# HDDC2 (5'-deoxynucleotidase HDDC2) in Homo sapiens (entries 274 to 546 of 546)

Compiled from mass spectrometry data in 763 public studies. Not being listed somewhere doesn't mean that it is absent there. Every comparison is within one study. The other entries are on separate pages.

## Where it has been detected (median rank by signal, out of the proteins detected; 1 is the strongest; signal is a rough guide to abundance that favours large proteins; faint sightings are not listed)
• colon mucosa — #2800 of 4900 (1 study)
• PNT1A cells — #2900 of 5300 (1 study)
• NALM-6 cells — #3600 of 8100 (1 study)
• NB1 cells — #3600 of 8300 (2 studies, 3000 to 4300)
• BT-549 cells — #3400 of 7500 (1 study)
• pleura — #3000 of 5500 (1 study)
• organotypic epidermis — #3300 of 6700 (1 study)
• Caco-2 cells — #2900 of 5200 (3 studies, 1800 to 2900)
• acute myeloid leukemia cells — #2600 of 4300 (1 study)
• colon organoids — #3300 of 6800 (1 study)
• cervical squamous cell carcinoma cells — #3200 of 6300 (1 study)
• cultured breast cell line — #3300 of 6900 (1 study)
• OVCAR-3 cells — #3700 of 8700 (2 studies, 3000 to 4500)
• WaGa cells (Homo sapiens with Merkel cell polyomavirus) — #2600 of 4200 (1 study)
• vertebra bone marrow — #3000 of 5400 (1 study)
• A549-hACE2 cells — #3300 of 6700 (1 study)
• pancreas — #3200 of 6200 (3 studies, 1100 to 3300)
• H4 neuroglioma cells — #2400 of 3500 (1 study)
• lung tumor — #2800 of 4700 (1 study)
• MUTZ-3 cells — #2600 of 4200 (1 study)
• ChiPS4 cells — #2500 of 3900 (1 study)
• brain — #2800 of 4900 (4 studies, 1700 to 4200)
• Hs 578T cells — #3000 of 5500 (1 study)
• RKO cells — #3300 of 6500 (6 studies, 2600 to 3600)
• PLB-985 cells — #3100 of 5900 (1 study)
• patient-derived tumoroids — #3300 of 6600 (1 study)
• T cells — #2700 of 4400 (4 studies, 1500 to 3100)
• U-87 MG cells — #3500 of 7400 (3 studies, 1600 to 5400)
• neural stem cells — #3700 of 8400 (2 studies, 3100 to 4400)
• U251 cells — #3300 of 6600 (2 studies, 3100 to 3500)
• A549-hACE2 cells (Homo sapiens with Severe acute respiratory syndrome coronavirus 2) — #3400 of 6700 (1 study)
• pancreatic duct-like organoids — #3000 of 5200 (2 studies, 2600 to 3300)
• U1 cells (Homo sapiens with Human immunodeficiency virus 1) — #3300 of 6400 (1 study)
• BE(2)-C cells — #3500 of 7400 (1 study)
• T24 cells — #3200 of 6100 (2 studies, 1600 to 4800)
• cancer cell lines — #3400 of 6900 (2 studies, 3300 to 3600)
• HepAD38 cells — #2700 of 4400 (1 study)
• EOL-1 cells — #3200 of 5900 (1 study)
• OECM-1 cells — #3400 of 6700 (1 study)
• H4 cells — #3000 of 5100 (1 study)
• ovarian tumor — #3600 of 7300 (3 studies, 3100 to 4000)
• retinal pigment epithelium — #3500 of 7100 (1 study)
• CA1 region of hippocampus — #3000 of 5300 (1 study)
• keratinocytes — #2600 of 4000 (1 study)
• WM239A cells — #3500 of 7200 (1 study)
• OV81.2 cells — #3500 of 7200 (1 study)
• iPSC-derived myoblasts — #3200 of 5700 (1 study)
• SK-N-BE(2)-C cells — #2900 of 4700 (1 study)
• MRC-5 cells (Homo sapiens with Simian adenovirus Y25 with Severe acute respiratory syndrome coronavirus 2) — #3200 of 5900 (1 study)
• prostate cancer organoids — #3500 of 7100 (1 study)
• DAOY cells — #3200 of 5900 (2 studies, 2200 to 4300)
• oral squamous cell carcinoma — #2800 of 4600 (1 study)
• Huh7 cells — #4000 of 9000 (4 studies, 3100 to 5100)
• H9 embryonic stem cells — #2900 of 4600 (1 study)
• LS174T cells — #2900 of 4700 (2 studies, 2000 to 3900)
• SIG-M5 cells — #3200 of 5800 (1 study)
• SK-MEL-239 cells — #2900 of 4700 (1 study)
• Kasumi-1 cells — #3100 of 5200 (2 studies, 2600 to 3500)
• MCF7 and T47D cells — #3700 of 7400 (1 study)
• SaOS-2 cells — #3600 of 7000 (1 study)
• peripheral blood leukemia cells — #3200 of 5600 (1 study)
• THP-1 macrophages (Homo sapiens with Vaccinia virus) — #3600 of 7200 (1 study)
• KMS-34 cells — #2900 of 4700 (1 study)
• bladder cancer cell lines — #3000 of 4900 (1 study)
• coronary artery smooth muscle cells — #2700 of 3800 (1 study)
• lung — #3700 of 7300 (4 studies, 2100 to 5800)
• U2OS cells — #3700 of 7500 (8 studies, middle half 3300 to 4100)
• SNU-C5 cells (Homo sapiens with Escherichia coli) — #4100 of 9100 (1 study)
• LS180 cells — #4500 of 11000 (1 study)
• A-498 cells — #3200 of 5300 (2 studies, 2200 to 4100)
• SW1463 cells — #4000 of 8600 (1 study)
• colon — #3000 of 4800 (1 study)
• iPSC-derived cardiomyocyte differentiation culture — #2900 of 4400 (1 study)
• peripheral blood mononuclear cells — #3400 of 6100 (4 studies, 1500 to 4300)
• aortic smooth muscle cells — #3200 of 5300 (1 study)
• A549 cells (Homo sapiens with Severe acute respiratory syndrome coronavirus 2) — #2900 of 4500 (3 studies, 2100 to 3000)
• dentate gyrus — #3000 of 4900 (1 study)
• COR-L24 cells — #4000 of 8500 (1 study)
• white matter — #3000 of 4700 (2 studies, 1800 to 4300)
• MRC-5 cells — #3400 of 5900 (1 study)
• dental pulp stem cells — #2900 of 4400 (1 study)
• LPS141 cells — #4000 of 8200 (1 study)
• hippocampus — #3100 of 5000 (2 studies, 3100 to 3200)
• RPE1 cells — #3200 of 5100 (2 studies, 2900 to 3400)
• hTERT RPE-1 cells — #3900 of 7800 (2 studies, 3900 to 4000)
• entorhinal cortex — #3100 of 4800 (1 study)
• SNU-C5 cells — #4000 of 8000 (1 study)
• skin — #3200 of 5200 (3 studies, 3100 to 3500)
• SET-2 cells — #3400 of 5900 (1 study)
• adrenal gland — #3700 of 6900 (2 studies, 3300 to 4200)
• CD8+ CAR-T cells — #3600 of 6400 (1 study)
• cortical organoids — #3100 of 4900 (3 studies, 2300 to 3600)
• 1321N1 cells — #4700 of 11000 (1 study)
• OCI-Ly1 cells — #4000 of 7900 (1 study)
• cultured adipocytes — #3500 of 6000 (1 study)
• A431 cells — #4000 of 8000 (2 studies, 3400 to 4700)
• HEL92.1.7 cells — #3500 of 5800 (1 study)
• HEL cells — #3400 of 5500 (1 study)
• mammary xenograft tumor (Homo sapiens with Mus musculus) — #4200 of 8300 (1 study)
• CD34+ hematopoietic stem/progenitor cells — #3800 of 7000 (1 study)
• HFFF-TERT fibroblasts — #3800 of 6900 (2 studies, 2200 to 5400)
• IMR-90 cells — #4000 of 7500 (1 study)
• OE33 cells — #3100 of 4600 (2 studies, 2600 to 3600)
• 22Rv1 cells — #3300 of 5200 (5 studies, 1300 to 4700)
• pericytes (Homo sapiens with Severe acute respiratory syndrome coronavirus 2) — #3700 of 6500 (1 study)
• foreskin fibroblasts — #4000 of 7200 (1 study)
• iPSC-derived microglia — #3800 of 6700 (2 studies, 3400 to 4200)
• SCaBER cells — #3400 of 5400 (1 study)
• HMC3 cells — #4200 of 8200 (1 study)
• LX-2 cells — #4000 of 7300 (2 studies, 3700 to 4400)
• HFFF-TERT fibroblasts (Homo sapiens with Vaccinia virus) — #3900 of 6900 (2 studies, 2400 to 5500)
• SW480 cells — #4200 of 7900 (5 studies, 3400 to 5500)
• monocyte-derived macrophages — #3600 of 5800 (5 studies, 2300 to 4300)
• MFM223 and MDA-MB-231 cells — #3900 of 6900 (1 study)
• cardiac organoids — #3400 of 5200 (2 studies, 2600 to 4300)
• melanoma — #4100 of 7300 (3 studies, 2400 to 4800)
• cholangiocytes — #4100 of 7500 (1 study)
• 1BR3-hTERT cells — #4100 of 7400 (1 study)
• NCI-H23 cells — #3700 of 6100 (2 studies, 2400 to 5000)
• pericytes (Homo sapiens with Human immunodeficiency virus 1 with Severe acute respiratory syndrome coronavirus 2) — #3900 of 6500 (1 study)
• A2780 cells — #4200 of 7600 (2 studies, 3800 to 4500)
• HL-60 cells — #3600 of 5700 (3 studies, 2300 to 3900)
• fibroblasts (Homo sapiens with Murine respirovirus) — #4100 of 7300 (1 study)
• CD4+ CAR-T cells — #3400 of 5100 (1 study)
• SEM cells — #4400 of 8100 (1 study)
• SH-SY5Y cells — #4200 of 7500 (9 studies, middle half 3800 to 4300)
• A549 cells (Homo sapiens with Human adenovirus C serotype 5) — #3600 of 5600 (1 study)
• PC-3 cells — #4200 of 7500 (5 studies, 2900 to 5300)
• trophectoderm-like cells — #4500 of 8600 (1 study)
• BLM cells — #4300 of 7700 (1 study)
• KG-1a cells — #3800 of 6000 (1 study)
• kidney tubular epithelial cells — #4800 of 9200 (1 study)
• Ewing sarcoma cells — #4300 of 7300 (1 study)
• NCI-H292 cells — #3900 of 6000 (1 study)
• Ishikawa cells — #4100 of 6800 (1 study)
• exocrine pancreas parenchyma — #3900 of 5900 (1 study)
• AsPC-1 cells — #3700 of 5300 (2 studies, 2700 to 4700)
• GP2d cells — #4000 of 6200 (1 study)
• GSC456 glioblastoma stem cells — #4200 of 7000 (1 study)
• LM3 cells — #3700 of 5300 (1 study)
• PSN1 cells — #4800 of 8900 (1 study)
• LM2 cells — #4400 of 7400 (1 study)
• NCI-H1975 cells — #4600 of 7900 (1 study)
• induced hepatocytes — #4000 of 5900 (1 study)
• fibroblasts (Homo sapiens with human cytomegalovirus) — #4200 of 6600 (1 study)
• glioma stem cells — #4800 of 8500 (2 studies, 4600 to 5100)
• fibroblasts — #4500 of 7500 (2 studies, 4100 to 5000)
• K029A cells — #4200 of 6300 (1 study)
• KM12 cells — #4300 of 6700 (1 study)
• NB4 cells — #4100 of 6000 (1 study)
• HT-1080 cells — #4500 of 6900 (2 studies, 3300 to 5600)
• SNU-423 cells — #4400 of 6600 (1 study)
• pancreatic tumor — #4900 of 8200 (2 studies, 4600 to 5200)
• gastric cancer cell lines — #4700 of 7500 (1 study)
• OVCAR-8 cells — #4500 of 6600 (1 study)
• renal proximal tubular epithelial cells — #4400 of 6400 (1 study)
• SK-MEL-147 cells — #4900 of 8000 (1 study)
• pancreatic neuroendocrine neoplasm — #4600 of 7000 (1 study)
• LNCaP AI cells — #4500 of 6700 (1 study)
• TEX cells — #4500 of 6800 (1 study)
• colon goblet cells — #4600 of 6800 (1 study)
• pericytes — #4500 of 6500 (1 study)
• NCI-H929 cells — #5200 of 8500 (1 study)
• iPSC-derived neural cells — #5200 of 8300 (1 study)
• osteosarcoma cells — #4800 of 7100 (1 study)
• TT cells — #5200 of 8100 (1 study)
• KYSE-270 cells — #5300 of 8300 (1 study)
• MEL202 R625G-DEG cells — #5200 of 7900 (1 study)
• KBM-7 cells — #5100 of 7500 (1 study)
• iPSC-derived dopaminergic neurons — #5500 of 8800 (1 study)
• head and neck squamous cell carcinoma tumor — #5700 of 9200 (1 study)
• valve interstitial cells — #5200 of 7600 (1 study)
• SU.86.86 cells — #5300 of 7900 (1 study)
• HFFF-TERT fibroblasts (Homo sapiens with Human betaherpesvirus 5) — #5300 of 7800 (1 study)
• JJN-3 cells — #5600 of 8400 (1 study)
• ARPE-19 cells — #5600 of 8300 (1 study)

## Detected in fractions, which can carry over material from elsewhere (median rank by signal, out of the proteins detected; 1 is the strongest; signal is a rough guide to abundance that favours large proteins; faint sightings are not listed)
• HEK293F cells, cytoplasm — #980 of 5700 (1 study)
• HEK293 cells, soluble fraction — #940 of 4200 (1 study)
• HEK293 cells, cytosol — #870 of 3500 (1 study)

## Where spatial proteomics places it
• cytosol — U2OS cells, Flp-In 293 cells, SGBS adipocytes, iPSC-CMs, A549 cells

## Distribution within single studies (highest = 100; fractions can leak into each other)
• haematopoietic and lymphoid cancer cell lines 100, endometrium cancer cell lines 68, skin cancer cell lines 66, large intestine cancer cell lines 63, down to thyroid cancer cells 26
• MCF7 cells 100, SK-BR-3 cells 95, LCC2 cells 82, HCC1187 cells 69, down to HCC1954 cells 57
• RKO cells 100, HT-29 cells 58, induced pluripotent stem cells 56
• Caki-2 cells 100, Caki-1 cells 40, ACHN cells 37, A-498 cells 33, down to ECRF24 cells 14
• RS4;11 cells 100, OCI-AML5 cells 96, OCI-AML2 cells 92, OCI-AML3 cells 68, down to KG-1 cells 13
• SK-MEL-1 cells 100, A375 cells 84, SK-MEL-3 cells 73, RPMI-7951 cells 65, down to SH-4 cells 43
• COG-LL-394h cells 100, MN-60 cells 99, MHH-CALL-4 cells 88, COG-LL-355h cells 84, down to CCRF-CEM cells 34
• COR-L24 cells 100, TT cells 42, KYSE-270 cells 34, SU.86.86 cells 29
• HEK293T cells 100, Jurkat cells 46, CAL-33 cells 27, SK-N-AS cells 16
• PLC/PRF/5 cells 100, HLE cells 97, SNU-387 cells 91, HLF cells 82, down to PH5CH hepatocytes 28
• K562 cells 100, MCF7 cells 68, NCI-H2030 cells 60, Jurkat cells 52, down to SK-MEL-147 cells 14
• PANC-1 cells 100, MIA PaCa-2 cells 33, AsPC-1 cells 32, Panc 10.05 cells 27, down to SW1990 cells 2
• PLC/PRF/5 cells 100, HLE cells 97, SNU-387 cells 89, HLF cells 81, down to PH5CM-LTb1 cells 17
• SK-OV-3 cells 100, NIH:OVCAR-3 cells 72, IGROV1 cells 71, KURAMOCHI cells 71, down to A2780 cells 26
• fractions of neural stem cells: cytosol 100, whole 77, nucleus 19
• K562 cells 100, NOMO-1 cells 46, MOLM-16 cells 35

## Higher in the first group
• conversion into adipocyte-like cells vs non-converted fibroblasts — normal human dermal fibroblasts cultured in vitro — 2-fold (n=6)
• YME1L siRNA vs control siRNA, in wild type — mitochondria isolated from human HEK293 cells — 1.6-fold (n=3)
• HNF4A DNA-binding domain deletion vs wild type, at day 9 — hepatic progenitor cells (day 9 of differentiation) derived from human embryonic stem cells — 1.8-fold (n=4)
• HNF4A DNA-binding domain deletion vs wild type, at day 16 — immature hepatocytes (day 16 of differentiation) derived from human embryonic stem cells — 2.3-fold (n=4)
• PHD2 and GSTP1 double knockout vs control — human HT29 colorectal cancer cells — 1.7-fold (n=3)
• 25 µM mitragynine (24 h) vs DMSO vehicle — human HT-29 colorectal adenocarcinoma cells — 3.3-fold (n=5)
• 50 µM mitragynine (24 h) vs DMSO vehicle — human HT-29 colorectal adenocarcinoma cells — 4.3-fold (n=5)
• day 7 vs day 0 of differentiation — human imBMEP-A immortalized bone marrow erythroid progenitor cells — 1.9-fold (n=8)
• Inflachromene (5 days) vs untreated — proliferative early-passage human IMR90 lung fibroblasts — 2.4-fold (n=3)
• day 4 vs day 0 of neuronal differentiation — H9 human embryonic stem cells differentiating into induced neurons by NGN2 induction — 1.6-fold (n=2)
• day 6 vs day 0 of neuronal differentiation — H9 human embryonic stem cells differentiating into induced neurons by NGN2 induction — 1.8-fold (n=2)
• day 8 vs day 0 of neuronal differentiation — H9 human embryonic stem cells differentiating into induced neurons by NGN2 induction — 1.7-fold (n=2)
• day 10 vs day 0 of neuronal differentiation — H9 human embryonic stem cells differentiating into induced neurons by NGN2 induction — 1.8-fold (n=2)
• day 12 vs day 0 of neuronal differentiation — H9 human embryonic stem cells differentiating into induced neurons by NGN2 induction — 1.7-fold (n=2)
• day 7 of neuronal induction vs undifferentiated iPSCs — human iPSC-derived cells carrying doxycycline-inducible NGN2, cultured feeder-free — 1.5-fold (n=3)
• heat shock (1 h recovery) vs mock shock — NP-40-soluble proteins of human K562 cells — 1.3-fold (n=3)
• ATP6V1E1 knockdown vs non-targeting control — lysosomes isolated by Lyso-IP from human K562 CRISPRi cells (total lysosomal extract) — 1.8-fold (n=3)
• imatinib-resistant ImR vs parental K562, both drug-free — human K562 chronic myeloid leukemia cells and their imatinib-resistant derivative ImR — 2.9-fold (n=4)
• day 34 vs day 22 of differentiation — kidney organoids differentiated from human induced pluripotent stem cells — 2.1-fold (n=3)
• bicalutamide-resistant vs parental — human LNCaP prostate cancer cells grown as 3D organoids in matrix — 1.7-fold (n=4)
• LNCaP prostate cancer cells vs benign RWPE-1 cells, both in MEM — human LNCaP prostate cancer cells vs human RWPE-1 benign prostate epithelial cells — 2.1-fold (n=3)
• doxycycline-induced EWSR1-FLI1 knockdown vs untreated — human MHH-ES-1 Ewing sarcoma cells with doxycycline-inducible EWSR1-FLI1 shRNA — 1.8-fold (n=3)
• 5 uM brequinar (7 days) vs DMSO — human PaTu-8902 pancreatic cancer cells — 1.4-fold (n=3)
• β-boswellic acid (50 µM, 48 h) vs untreated — human PC-3 prostate cancer cells — 1.5-fold (n=3)
• fragile X syndrome vs control — neurons differentiated from human pluripotent stem cells — 1.6-fold (n=4)
• rosiglitazone vs DMSO (8 days) — in vitro differentiated human SGBS adipocytes — 1.5-fold (n=3)
• differentiation for 10 days vs undifferentiated, wild type — human SH-SY5Y neuroblastoma cells — 1.9-fold (n=3)
• 2 days after wounding vs 1 day after wounding — full-thickness skin biopsies from leg wounds of healthy older adults — 1.8-fold (n=14)
• 7 days after wounding vs 1 day after wounding — full-thickness skin biopsies from leg wounds of healthy older adults — 1.5-fold (n=14)
• temozolomide for 6 days vs untreated — human U251 glioblastoma cells under continuous temozolomide treatment — 1.5-fold (n=5)

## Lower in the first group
• TGS1 knockdown vs control shRNA — human acute myeloid leukaemia cells — 1.6-fold (n=3)
• YRDC knockdown vs control knockdown, both in high threonine medium — human GSC456 glioblastoma stem cells — 1.4-fold (n=4)
• chronic heat stress 39 °C for 4 days vs 37 °C, wild type — human HEK293T cells — 1.9-fold (n=3)
• PHLDA1 silencing vs control shRNA — human IMR-32 neuroblastoma cells stably transduced with shRNA lentivirus — 2.2-fold (n=5)
• ATG12 knockout vs wild type — day-12 induced neurons derived from human H9 embryonic stem cells — 1.3-fold (n=3)
• lesional psoriasis skin vs healthy control skin — laser-microdissected inner epidermis (excluding stratum corneum) of human skin biopsies — 1.7-fold (n=8)
• day 5 vs day 0 of doxycycline-induced NGN3 differentiation — human NGN3-inducible iPSC-derived neurons (NGN3m line) differentiated in culture — 1.5-fold (n=3)
• HSV-1 (MOI 1, 5 days) vs mock infection — human iPSC-derived (KOLF2.1J) neurons differentiated for 21 days — 1.9-fold (n=3)
• day 4 of differentiation vs day 0 iPSCs — human Ff-I01 iPSCs differentiated into hepatocyte-like cells in 2D culture — 1.6-fold (n=2)
• day 7 of differentiation vs day 0 iPSCs — human Ff-I01 iPSCs differentiated into hepatocyte-like cells in 2D culture — 2.2-fold (n=3)
• day 9 of differentiation vs day 0 iPSCs — human Ff-I01 iPSCs differentiated into hepatocyte-like cells in 2D culture — 2-fold (n=3)
• day 11 of differentiation vs day 0 iPSCs — human Ff-I01 iPSCs differentiated into hepatocyte-like cells in 2D culture — 2.7-fold (n=3); this study has 3 more such comparisons
• chronic BRAF-inhibitor resistant vs parental, both DMSO-treated — human K029A melanoma cells — 1.4-fold (n=3)
• co-culture with neural progenitor cells vs spheroids alone — human MCF-7 breast cancer cells FACS-sorted from 3D spheroids — 2.4-fold (n=4)
• radioresistant OE33R vs parental radiosensitive OE33P — human OE33 oesophageal adenocarcinoma cells — 1.6-fold (n=4)
• acinar cell carcinoma vs normal — formalin-fixed paraffin-embedded pancreas tissue from people — 1.6-fold (n=9)
• day 18 vs day 0 of neuronal induction, 3D culture — human ReNcell neural stem cells differentiated into neurons — 1.5-fold (n=2)
• heterozygous USP7 knockout vs wild type, undifferentiated — human SH-SY5Y neuroblastoma cells — 1.6-fold (n=3)
• 500 nM decitabine vs untreated — human SKOV3-IP1 ovarian cancer cells — 1.5-fold (n=3)
• Semliki Forest virus infection vs mock — human THP-1 cells — 2.4-fold (n=4)
• TNF plus cycloheximide (24 h) vs before treatment — culture supernatant of human THP-1 cells — 3.1-fold (n=4)
• PMA-differentiated M0 macrophages vs undifferentiated THP-1 monocytes — PMA-differentiated human THP-1 macrophages vs human THP-1 cells — 1.6-fold (n=3)

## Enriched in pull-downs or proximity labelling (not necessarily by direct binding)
• IL-23alpha co-IP vs empty vector, both UV-irradiated — co-immunoprecipitates from transfected human cells — 3.1-fold (n=3)
• BirA-RAD18 vs BirA control, both UV-exposed with biotin — streptavidin pull-downs from human HEK-293 cells expressing AP-ubiquitin and BirA constructs — 2.5-fold (n=3)
• APEX2-ULK1 vs APEX2 alone, both with non-targeting siRNA — APEX2 proximity-labelling streptavidin pull-downs from human HEK293 Flp-In T-REx cells — 3.4-fold (n=3)
• APEX2-ULK1 vs APEX2 alone, both with FIP200 siRNA — APEX2 proximity-labelling streptavidin pull-downs from human HEK293 Flp-In T-REx cells — 2.7-fold (n=3)
• NUDT5-3xFlag pull-down vs untagged control pull-down — anti-FLAG pull-downs from human HEK293T cells — 3.1-fold (n=3, technical repeats)
• NUDT5 Y74F-3xFlag pull-down vs untagged control pull-down — anti-FLAG pull-downs from human HEK293T cells — 2.2-fold (n=3, technical repeats)
• HA-FLAG-CCNF pull-down vs HA-FLAG-TBC1D7 pull-down — anti-HA pull-downs from human SH-SY5Y cells stably expressing HA-FLAG-tagged proteins — 2.7-fold (n=3)
• FRS2-APEX2 pull-down vs FRS2-mNeonGreen no-APEX control, in serum-free medium — streptavidin pull-downs of biotin-phenol-labeled proteins from human UW228 medulloblastoma cells expressing FRS2 fusions — quantified only in APEX2 serum-free (n=3)

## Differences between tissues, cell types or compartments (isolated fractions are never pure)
• nucleus vs cytosol, resting cells — Homo sapiens CD4+ T cells — 4.2-fold lower (n=3)
• membrane/organelle fraction vs cytosol, resting cells — Homo sapiens CD4+ T cells — 2.9-fold lower (n=3)
• nuclear fraction vs cytoplasmic fraction — Homo sapiens HEK293F cells — quantified only in cytoplasm input (n=4)
• HepG2 cells vs PH5CH hepatocytes — Homo sapiens — 1.8-fold higher (n=3)
• HLE cells vs PH5CH hepatocytes — Homo sapiens — 3-fold higher (n=3)
• Huh-7 Lunet hepatoma cells vs HEK293 cells — Homo sapiens — quantified only in HEK293 (n=4)
• hiPS cells vs HEK293 cells, both carrying inducible KRAB-dCas9 — Homo sapiens — 6.1-fold lower (n=3)
• KURAMOCHI vs OVSAHO cells — Homo sapiens — 2.1-fold higher (n=6)
• KURAMOCHI vs CAOV3 cells — Homo sapiens — 2.7-fold higher (n=6)
• nucleus vs whole cell input — human neural stem cells — 4-fold lower (n=4)
• nucleus vs cytosol — human neural stem cells — 5.2-fold lower (n=4)
• hSYN1::dTomato+ neurons vs SOX2::EGFP+ progenitors at day 40 — Homo sapiens — 1.9-fold lower (n=3)
• ductal organoids vs exocrine tissue — Homo sapiens — 3.6-fold lower (n=2)
• RKO cells vs iPSCs — Homo sapiens — 1.8-fold higher (n=3)
• fibroblast-like synoviocytes vs mesenchymal stromal cells — Homo sapiens — 1.9-fold higher (n=5)

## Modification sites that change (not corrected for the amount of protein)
• S200 phosphorylation (Q7Z4H3): 10% serum (10 min) vs untreated — human BT-474 cells — 2.8-fold higher (n=4)
• S3 phosphorylation (Q7Z4H3): 10% serum (10 min) vs untreated — human ML-1 cells — 11-fold higher (n=4)